Title: Uncharacterized protein (CD99), Gallus gallus

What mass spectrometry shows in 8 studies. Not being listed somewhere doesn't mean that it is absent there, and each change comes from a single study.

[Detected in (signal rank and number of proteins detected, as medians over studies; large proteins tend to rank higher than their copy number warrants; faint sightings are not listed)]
• embryonic fibroblasts [no. 590 of 2300 (1 study)]
• midbrain [no. 2500 of 5800 (1 study)]
• bursa of Fabricius (Gallus gallus with Reticuloendotheliosis virus) [no. 2900 of 5600 (1 study)]
• brain [no. 3700 of 6300 (1 study)]
• liver [no. 3600 of 5300 (1 study)]

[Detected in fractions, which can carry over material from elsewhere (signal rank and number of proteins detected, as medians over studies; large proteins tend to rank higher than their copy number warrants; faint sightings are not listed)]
• pectoralis major muscle, sarcoplasmic reticulum [no. 340 of 1700 (1 study)]

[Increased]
• day 15 vs day 1 of chondrogenic culture [chondrogenic micromass cultures from chicken embryonic limb bud chondroprogenitor cells]: 3.7× (n=3)

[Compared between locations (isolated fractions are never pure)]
• migrasomes (collagen) vs cell body [Gallus gallus embryo cells]: 2.3× higher (n=3)